Bacillus subtilis SPbeta prophage-derived endonuclease YokF (yokF) [O32001]

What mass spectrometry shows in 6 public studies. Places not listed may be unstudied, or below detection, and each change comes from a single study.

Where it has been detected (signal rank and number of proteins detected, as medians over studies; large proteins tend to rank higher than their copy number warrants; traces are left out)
  cultured cells — no. 680 of 1800 (4 studies, 350 to 920)
  pellicle biofilm — no. 1100 of 2500 (1 study)

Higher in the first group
  subtilin-induced IsaA production (2 h) vs non-induced [cytosolic fraction of Bacillus subtilis 168 carrying pRAG3::isaA grown in LB medium]: quantified only in IsaA induced (n=3)

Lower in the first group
  15 min at 54 °C vs before heat shock, ymcA deletion [Bacillus subtilis cultures grown in LB medium at 37 °C]: 1.9x (n=3)
  transition phase vs late exponential phase, wild type [Bacillus subtilis 168 cells grown in LB]: 1.9x (n=4)
  ymcA deletion vs wild type, late exponential phase [Bacillus subtilis 168 cells grown in LB]: 3.3x (n=4)
  ymcA deletion vs (p)ppGpp0 parent, late exponential phase [Bacillus subtilis 168 cells grown in LB]: 2x (n=4)
  20 h vs 8 h of biofilm growth [pellicle biofilm of Bacillus subtilis NCIB 3610]: 1.5x (n=3)
  32 h vs 8 h of biofilm growth [pellicle biofilm of Bacillus subtilis NCIB 3610]: 2.2x (n=3)